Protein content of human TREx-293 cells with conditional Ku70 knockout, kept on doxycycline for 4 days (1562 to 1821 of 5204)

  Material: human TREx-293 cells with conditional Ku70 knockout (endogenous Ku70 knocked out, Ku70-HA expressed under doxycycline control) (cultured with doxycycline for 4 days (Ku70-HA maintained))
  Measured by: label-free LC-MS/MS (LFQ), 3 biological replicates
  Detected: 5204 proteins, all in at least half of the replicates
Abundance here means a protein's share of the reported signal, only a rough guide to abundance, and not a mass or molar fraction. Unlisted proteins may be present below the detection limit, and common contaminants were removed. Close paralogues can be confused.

| symbol | name | share (ppm) |
| --- | --- | --- |
| HSP90AB4P | Putative heat shock protein HSP 90-beta 4 | 83 |
| KLC2 | Kinesin light chain 2 | 83 |
| UGDH | UDP-glucose 6-dehydrogenase | 83 |
| DTYMK | Thymidylate kinase | 83 |
| CLPB | Mitochondrial disaggregase | 82 |
| TRA2A | Transformer-2 protein homolog alpha | 82 |
| IPO8 | Importin-8 | 82 |
| PAFAH1B2 | Platelet-activating factor acetylhydrolase IB subunit alpha2 | 82 |
| HMOX2 | Heme oxygenase 2 | 82 |
| AKAP12 | A-kinase anchor protein 12 | 82 |
| HTATSF1 | 17S U2 SnRNP complex component HTATSF1 | 82 |
| WDR5 | WD repeat-containing protein 5 | 81 |
| POLR2H | DNA-directed RNA polymerases I, II, and III subunit RPABC3 | 81 |
| RBM42 | RNA-binding protein 42 | 81 |
| ATP6V1H | V-type proton ATPase subunit H | 81 |
| NOB1 | RNA-binding protein NOB1 | 81 |
| UBXN1 | UBX domain-containing protein 1 | 81 |
| GNL2 | Nucleolar GTP-binding protein 2 | 81 |
| ADRM1 | Proteasomal ubiquitin receptor ADRM1 | 81 |
| MTHFD2 | Bifunctional methylenetetrahydrofolate dehydrogenase/cyclohydrolase, mitochondrial | 81 |
| POLR2C | DNA-directed RNA polymerase II subunit RPB3 | 81 |
| ARPC1B | Actin-related protein 2/3 complex subunit 1B | 81 |
| NTPCR | Cancer-related nucleoside-triphosphatase | 81 |
| PPIE | Peptidyl-prolyl cis-trans isomerase E | 81 |
| NCOA5 | Nuclear receptor coactivator 5 | 81 |
| HIBCH | 3-hydroxyisobutyryl-CoA hydrolase, mitochondrial | 80 |
| KIF23 | Kinesin-like protein KIF23 | 80 |
| ADI1 | Acireductone dioxygenase | 80 |
| MRPS27 | Small ribosomal subunit protein mS27 | 80 |
| CRNKL1 | Crooked neck-like protein 1 | 80 |
| ACAD9 | Complex I assembly factor ACAD9, mitochondrial | 80 |
| GTPBP1 | GTP-binding protein 1 | 80 |
| SRSF5 | Serine/arginine-rich splicing factor 5 | 79 |
| AARS2 | Alanine--tRNA ligase, mitochondrial | 79 |
| CCNB1 | G2/mitotic-specific cyclin-B1 | 79 |
| SIN3A | Paired amphipathic helix protein Sin3a | 79 |
| RFC2 | Replication factor C subunit 2 | 79 |
| PDCL3 | Phosducin-like protein 3 | 79 |
| MRPL4 | Large ribosomal subunit protein uL4m | 79 |
| NOL6 | Nucleolar protein 6 | 79 |
| RBM34 | RNA-binding protein 34 | 79 |
| TMED2 | Transmembrane emp24 domain-containing protein 2 | 79 |
| EEF1A2 | Elongation factor 1-alpha 2 | 79 |
| ATP6V0A1 | V-type proton ATPase 116 kDa subunit a 1 | 78 |
| DYNC2H1 | Cytoplasmic dynein 2 heavy chain 1 | 78 |
| CPVL | Probable serine carboxypeptidase CPVL | 78 |
| FIP1L1 | Pre-mRNA 3'-end-processing factor FIP1 | 78 |
| RHOT2 | Mitochondrial Rho GTPase 2 | 78 |
| CFAP298 | Cilia- and flagella-associated protein 298 | 78 |
| KIFC1 | Kinesin-like protein KIFC1 | 78 |
| TPD52 | Tumor protein D52 | 78 |
| SPEN | Msx2-interacting protein | 78 |
| FKBP10 | Peptidyl-prolyl cis-trans isomerase FKBP10 | 78 |
| ENSA | Alpha-endosulfine | 78 |
| PPP1R7 | Protein phosphatase 1 regulatory subunit 7 | 78 |
| GSK3A | Glycogen synthase kinase-3 alpha | 78 |
| LAMP1 | Lysosome-associated membrane glycoprotein 1 | 77 |
| HEXA | Beta-hexosaminidase subunit alpha | 77 |
| NIP7 | 60S ribosome subunit biogenesis protein NIP7 homolog | 77 |
| LEMD3 | Inner nuclear membrane protein Man1 | 77 |
| COIL | Coilin | 77 |
| AK1 | Adenylate kinase isoenzyme 1 | 77 |
| ARHGEF2 | Rho guanine nucleotide exchange factor 2 | 77 |
| GIPC1 | PDZ domain-containing protein GIPC1 | 77 |
| ATG13 | Autophagy-related protein 13 | 77 |
| EMC3 | ER membrane protein complex subunit 3 | 77 |
| RCN1 | Reticulocalbin-1 | 77 |
| MESD | LRP chaperone MESD | 77 |
| CERS2 | Ceramide synthase 2 | 77 |
| PLAA | Phospholipase A-2-activating protein | 77 |
| DNAJC2 | DnaJ homolog subfamily C member 2 | 76 |
| TRIP6 | Thyroid receptor-interacting protein 6 | 76 |
| SCAMP1 | Secretory carrier-associated membrane protein 1 | 76 |
| CTBP1 | C-terminal-binding protein 1 | 76 |
| HGH1 | Protein HGH1 homolog | 76 |
| CHD8 | Chromodomain-helicase-DNA-binding protein 8 | 76 |
| CARS2 | Probable cysteine--tRNA ligase, mitochondrial | 76 |
| RNASEH2A | Ribonuclease H2 subunit A | 75 |
| POLR2E | DNA-directed RNA polymerases I, II, and III subunit RPABC1 | 75 |
| CBX1 | Chromobox protein homolog 1 | 75 |
| FANCD2 | Fanconi anemia group D2 protein | 75 |
| HBS1L | HBS1-like protein | 75 |
| NOP14 | Nucleolar protein 14 | 75 |
| PPAN | Suppressor of SWI4 1 homolog | 75 |
| ARL8B | ADP-ribosylation factor-like protein 8B | 75 |
| TNPO2 | Transportin-2 | 75 |
| PDE12 | 2',5'-phosphodiesterase 12 | 75 |
| ESYT2 | Extended synaptotagmin-2 | 75 |
| ARHGAP1 | Rho GTPase-activating protein 1 | 75 |
| TLE3 | Transducin-like enhancer protein 3 | 74 |
| RANBP9 | Ran-binding protein 9 | 74 |
| RFC3 | Replication factor C subunit 3 | 74 |
| PRKAR2A | cAMP-dependent protein kinase type II-alpha regulatory subunit | 74 |
| WDR70 | WD repeat-containing protein 70 | 74 |
| ARL3 | ADP-ribosylation factor-like protein 3 | 74 |
| PSMG1 | Proteasome assembly chaperone 1 | 74 |
| DIDO1 | Death-inducer obliterator 1 | 74 |
| HNRNPLL | Heterogeneous nuclear ribonucleoprotein L-like | 74 |
| EPN1 | Epsin-1 | 74 |
| INA | Alpha-internexin | 74 |
| GNA11 | Guanine nucleotide-binding protein subunit alpha-11 | 74 |
| AASDHPPT | L-aminoadipate-semialdehyde dehydrogenase-phosphopantetheinyl transferase | 74 |
| RC3H2 | Roquin-2 | 74 |
| EIF2D | Eukaryotic translation initiation factor 2D | 73 |
| MRPS7 | Small ribosomal subunit protein uS7m | 73 |
| UFC1 | Ubiquitin-fold modifier-conjugating enzyme 1 | 73 |
| SUGP2 | SURP and G-patch domain-containing protein 2 | 73 |
| TIPRL | TIP41-like protein | 73 |
| SMARCE1 | SWI/SNF-related matrix-associated actin-dependent regulator of chromatin subfamily E member 1 | 73 |
| GMDS | GDP-mannose 4,6 dehydratase | 73 |
| FKBP5 | Peptidyl-prolyl cis-trans isomerase FKBP5 | 73 |
| WRNIP1 | ATPase WRNIP1 | 73 |
| PDCD10 | Programmed cell death protein 10 | 73 |
| SLC25A10 | Mitochondrial dicarboxylate carrier | 73 |
| UQCR10 | Cytochrome b-c1 complex subunit 9 | 73 |
| AKAP8L | A-kinase anchor protein 8-like | 73 |
| CSTF1 | Cleavage stimulation factor subunit 1 | 73 |
| STAT1 | Signal transducer and activator of transcription 1-alpha/beta | 73 |
| PPP4R3A | Serine/threonine-protein phosphatase 4 regulatory subunit 3A | 72 |
| INF2 | Inverted formin-2 | 72 |
| GPX4 | Phospholipid hydroperoxide glutathione peroxidase GPX4 | 72 |
| GPHN | Gephyrin | 72 |
| EDC3 | Enhancer of mRNA-decapping protein 3 | 72 |
| RAB3GAP2 | Rab3 GTPase-activating protein non-catalytic subunit | 72 |
| CNPY2 | Protein canopy homolog 2 | 72 |
| ABRACL | Costars family protein ABRACL | 72 |
| PWP1 | Periodic tryptophan protein 1 homolog | 72 |
| KRR1 | KRR1 small subunit processome component homolog | 72 |
| NDUFS8 | NADH dehydrogenase [ubiquinone] iron-sulfur protein 8, mitochondrial | 72 |
| SEH1L | Nucleoporin SEH1 | 72 |
| MPHOSPH10 | U3 small nucleolar ribonucleoprotein protein MPP10 | 72 |
| MRPL39 | Large ribosomal subunit protein mL39 | 72 |
| MRPL11 | Large ribosomal subunit protein uL11m | 72 |
| NUP37 | Nucleoporin Nup37 | 72 |
| DHX38 | Pre-mRNA-splicing factor ATP-dependent RNA helicase PRP16 | 72 |
| DICER1 | Endoribonuclease Dicer | 72 |
| ARFGAP1 | ADP-ribosylation factor GTPase-activating protein 1 | 72 |
| CORO7 | Coronin-7 | 71 |
| UBQLN2 | Ubiquilin-2 | 71 |
| CPSF7 | Cleavage and polyadenylation specificity factor subunit 7 | 71 |
| GFM1 | Elongation factor G, mitochondrial | 71 |
| NUP88 | Nuclear pore complex protein Nup88 | 71 |
| SURF4 | Surfeit locus protein 4 | 71 |
| ADNP | Activity-dependent neuroprotector homeobox protein | 71 |
| PPP6C | Serine/threonine-protein phosphatase 6 catalytic subunit | 71 |
| CDK11B/CDK11A | Cyclin-dependent kinase 11B | 71 |
| CARS1 | Cysteine--tRNA ligase, cytoplasmic | 71 |
| MIA3 | Transport and Golgi organization protein 1 homolog | 71 |
| GOLGA4 | Golgin subfamily A member 4 | 71 |
| EHD4 | EH domain-containing protein 4 | 71 |
| NDUFV1 | NADH dehydrogenase [ubiquinone] flavoprotein 1, mitochondrial | 70 |
| GALNT2 | Polypeptide N-acetylgalactosaminyltransferase 2 | 70 |
| GLA | Alpha-galactosidase A | 70 |
| RPA2 | Replication protein A 32 kDa subunit | 70 |
| PFN2 | Profilin-2 | 70 |
| LSS | Lanosterol synthase | 70 |
| UBE2C | Ubiquitin-conjugating enzyme E2 C | 70 |
| URB1 | Nucleolar pre-ribosomal-associated protein 1 | 70 |
| RALA | Ras-related protein Ral-A | 70 |
| ACTB | Actin, cytoplasmic 1 | 70 |
| MRI1 | Methylthioribose-1-phosphate isomerase | 70 |
| TP53RK | EKC/KEOPS complex subunit TP53RK | 69 |
| CDC73 | Parafibromin | 69 |
| RCL1 | RNA 3'-terminal phosphate cyclase-like protein | 69 |
| NOSIP | Nitric oxide synthase-interacting protein | 69 |
| ATP6V1E1 | V-type proton ATPase subunit E 1 | 69 |
| PPP4C | Serine/threonine-protein phosphatase 4 catalytic subunit | 69 |
| GTF3C4 | General transcription factor 3C polypeptide 4 | 69 |
| RAB3GAP1 | Rab3 GTPase-activating protein catalytic subunit | 69 |
| EIF2B4 | Translation initiation factor eIF2B subunit delta | 69 |
| P4HA1 | Prolyl 4-hydroxylase subunit alpha-1 | 69 |
| IVD | Isovaleryl-CoA dehydrogenase, mitochondrial | 69 |
| DYNC1LI2 | Cytoplasmic dynein 1 light intermediate chain 2 | 69 |
| CSTF3 | Cleavage stimulation factor subunit 3 | 69 |
| MSI2 | RNA-binding protein Musashi homolog 2 | 69 |
| FTO | Alpha-ketoglutarate-dependent dioxygenase FTO | 68 |
| GYS1 | Glycogen [starch] synthase, muscle | 68 |
| ARF6 | ADP-ribosylation factor 6 | 68 |
| TRMT6 | tRNA (adenine(58)-N(1))-methyltransferase non-catalytic subunit TRM6 | 68 |
| CDC27 | Cell division cycle protein 27 homolog | 68 |
| AKAP1 | A-kinase anchor protein 1, mitochondrial | 68 |
| FAM162A | Protein FAM162A | 68 |
| CDC123 | Translation initiation factor eIF2 assembly protein | 68 |
| FERMT2 | Fermitin family homolog 2 | 68 |
| THOC1 | THO complex subunit 1 | 68 |
| GNB2 | Guanine nucleotide-binding protein G(I)/G(S)/G(T) subunit beta-2 | 68 |
| NADK2 | NAD kinase 2, mitochondrial | 68 |
| HSDL2 | Hydroxysteroid dehydrogenase-like protein 2 | 68 |
| EXOSC2 | Exosome complex component RRP4 | 68 |
| CPSF1 | Cleavage and polyadenylation specificity factor subunit 1 | 67 |
| ATP6V0D1 | V-type proton ATPase subunit d 1 | 67 |
| RAD21 | Double-strand-break repair protein rad21 homolog | 67 |
| SMN1 | Survival motor neuron protein | 67 |
| SLC27A2 | Long-chain fatty acid transport protein 2 | 67 |
| LRPAP1 | Alpha-2-macroglobulin receptor-associated protein | 67 |
| CWF19L1 | CWF19-like protein 1 | 67 |
| ACADSB | Short/branched chain specific acyl-CoA dehydrogenase, mitochondrial | 67 |
| XAB2 | Pre-mRNA-splicing factor SYF1 | 67 |
| RNF20 | E3 ubiquitin-protein ligase BRE1A | 67 |
| CMAS | N-acylneuraminate cytidylyltransferase | 67 |
| CLIP1 | CAP-Gly domain-containing linker protein 1 | 67 |
| PCYOX1 | Prenylcysteine oxidase 1 | 67 |
| SGPL1 | Sphingosine-1-phosphate lyase 1 | 67 |
| GMFB | Glia maturation factor beta | 67 |
| MAP1LC3B/MAP1LC3B2/MAP1LC3A | Microtubule-associated protein 1 light chain 3 beta | 66 |
| TWF2 | Twinfilin-2 | 66 |
| NDUFAF2 | NADH dehydrogenase [ubiquinone] 1 alpha subcomplex assembly factor 2 | 66 |
| LRWD1 | Leucine-rich repeat and WD repeat-containing protein 1 | 66 |
| ZNF638 | Zinc finger protein 638 | 66 |
| S100A10 | Protein S100-A10 | 66 |
| GORASP2 | Golgi reassembly-stacking protein 2 | 66 |
| NCSTN | Nicastrin | 66 |
| CFDP1 | Craniofacial development protein 1 | 65 |
| PURA | Transcriptional activator protein Pur-alpha | 65 |
| DCAF7 | DDB1- and CUL4-associated factor 7 | 65 |
| RACGAP1 | Rac GTPase-activating protein 1 | 65 |
| CELF1 | CUGBP Elav-like family member 1 | 65 |
| DDRGK1 | DDRGK domain-containing protein 1 | 65 |
| MRPL45 | Large ribosomal subunit protein mL45 | 65 |
| NUP62 | Nuclear pore glycoprotein p62 | 65 |
| NLN | Neurolysin, mitochondrial | 65 |
| CKAP2 | Cytoskeleton-associated protein 2 | 65 |
| ATP6V1G1 | V-type proton ATPase subunit G 1 | 65 |
| ADD3 | Gamma-adducin | 65 |
| PLK1 | Serine/threonine-protein kinase PLK1 | 65 |
| PCNP | PEST proteolytic signal-containing nuclear protein | 65 |
| FAM136A | Protein FAM136A | 65 |
| SYNGR2 | Synaptogyrin-2 | 65 |
| PPP1CB | Serine/threonine-protein phosphatase PP1-beta catalytic subunit | 65 |
| DIMT1 | Dimethyladenosine transferase | 65 |
| SKIC2 | Superkiller complex protein 2 | 64 |
| OSBPL11 | Oxysterol-binding protein-related protein 11 | 64 |
| ACOT1 | Acyl-coenzyme A thioesterase 1 | 64 |
| PAPSS2 | Bifunctional 3'-phosphoadenosine 5'-phosphosulfate synthase 2 | 64 |
| MAVS | Mitochondrial antiviral-signaling protein | 64 |
| CUL5 | Cullin-5 | 64 |
| CENPK | Centromere protein K | 64 |
| SERPINB1 | Leukocyte elastase inhibitor | 64 |
| ENY2 | Transcription and mRNA export factor ENY2 | 64 |
| CHTOP | Chromatin target of PRMT1 protein | 64 |
| SEC61A1 | Protein transport protein Sec61 subunit alpha isoform 1 | 64 |
| CNOT3 | CCR4-NOT transcription complex subunit 3 | 64 |
| CTSC | Dipeptidyl peptidase 1 | 64 |
| TOMM20 | Mitochondrial import receptor subunit TOM20 homolog | 64 |
| ATP6AP1 | V-type proton ATPase subunit S1 | 63 |
| ANXA4 | Annexin A4 | 63 |
| MTX2 | Metaxin-2 | 63 |
| CDK5RAP3 | CDK5 regulatory subunit-associated protein 3 | 63 |
| YARS2 | Tyrosine--tRNA ligase, mitochondrial | 63 |
| PPT1 | Palmitoyl-protein thioesterase 1 | 63 |
| LRBA | Lipopolysaccharide-responsive and beige-like anchor protein | 63 |
| EPS15L1 | Epidermal growth factor receptor substrate 15-like 1 | 63 |
| CAMK2D | Calcium/calmodulin-dependent protein kinase type II subunit delta | 63 |
| UCHL3 | Ubiquitin carboxyl-terminal hydrolase isozyme L3 | 63 |
| RCN2 | Reticulocalbin-2 | 63 |
| TBRG4 | FAST kinase domain-containing protein 4 | 63 |
| PARN | Poly(A)-specific ribonuclease PARN | 63 |
| UTP4 | U3 small nucleolar RNA-associated protein 4 homolog | 62 |
| NDUFB1 | NADH dehydrogenase [ubiquinone] 1 beta subcomplex subunit 1 | 62 |
| ARFIP1 | Arfaptin-1 | 62 |